UBC6, Ubiquitin-conjugating enzyme E2 6, Saccharomyces cerevisiae

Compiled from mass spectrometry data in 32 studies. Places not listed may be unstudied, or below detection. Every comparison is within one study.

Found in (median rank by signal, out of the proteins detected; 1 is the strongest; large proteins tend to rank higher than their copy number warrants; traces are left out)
* cultured cells	no. 2000 of 3800 (25 studies, middle half 1600 to 2500)

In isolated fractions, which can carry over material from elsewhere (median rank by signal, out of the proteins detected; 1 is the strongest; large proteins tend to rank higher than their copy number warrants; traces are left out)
* cultured cells, ER membranes, Rtn1 immunoisolation	no. 180 of 1600 (1 study)
* cultured cells, vacuolar membrane	no. 530 of 2600 (1 study)
* cultured cells, ER membranes, Elo3 immunoisolation	no. 500 of 2100 (1 study)
* cultured cells, 6,000 g pellet	no. 800 of 4000 (1 study)
* cultured cells, carbonate-washed membranes	no. 700 of 2900 (1 study)
* cultured cells, 1,000 g pellet	no. 900 of 3900 (1 study)
* cultured cells, 3,000 g pellet	no. 970 of 3900 (1 study)

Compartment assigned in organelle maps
* endoplasmic reticulum	yeast cells

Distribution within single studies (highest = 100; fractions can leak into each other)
* fractions of cultured cells: ER membranes, Rtn1 immunoisolation 100, carbonate-washed membranes 18, crude membranes 6, whole 3
* fractions of cultured cells: 3,000 g pellet 100, 6,000 g pellet 99, 1,000 g pellet 91, 12,000 g pellet 48, down to 78,000 g pellet 2

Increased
* rpn4 deletion vs wild type, both untreated [wild-type Saccharomyces cerevisiae cells grown in SCD medium]: 3.5× (n=4)
* 2 h recovery vs YPE growth, wild type [Saccharomyces cerevisiae cells]: 2.4× (n=3)
* PAN3 deletion vs wild type [Saccharomyces cerevisiae cells]: 1.9× (n=4)

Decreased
* 2 h glycerol at 37°C vs glucose, wild type [Saccharomyces cerevisiae BY4741 cells]: 1.8× (n=4)
* desiccated and rehydrated soluble fraction vs total lysate [clarified lysate of Saccharomyces cerevisiae BY4742 cells from log-phase culture]: 3.5× (n=3)
* ethanol vs glucose as carbon source, wild type [Saccharomyces cerevisiae cells]: quantified only in WT glucose (n=4)
* glucose starvation in SC medium for 20 h vs exponential growth in glucose medium [haploid Saccharomyces cerevisiae cells grown in SCD medium]: 1.6× (n=4)
* prior heat shock vs no heat shock, 20 h glucose starvation [haploid Saccharomyces cerevisiae cells grown in SCD medium]: 2.3× (n=4)
* 37 °C vs 23 °C in wild type [mitochondria isolated from Saccharomyces cerevisiae YPH499 cells]: 2× (n=4)

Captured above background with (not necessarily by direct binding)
* ALFA-tagged Lcb1 pull-down vs untagged control pull-down [anti-ALFA pull-downs from Saccharomyces cerevisiae cells]: 7.9× (n=3)
* ALFA-tagged Lcb1 lacking transmembrane helix 1 pull-down vs untagged control pull-down [anti-ALFA pull-downs from Saccharomyces cerevisiae cells]: 2.7× (n=3)

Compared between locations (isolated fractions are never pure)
* Elo3-isolated ER membranes vs whole cell lysate [Saccharomyces cerevisiae cells expressing Elo3 bait grown in SCD complete medium]: 19× higher (n=3)
* Rtn1-isolated ER membranes vs whole cell lysate [Saccharomyces cerevisiae cells expressing Rtn1 bait grown in SCD complete medium]: 16× higher (n=3)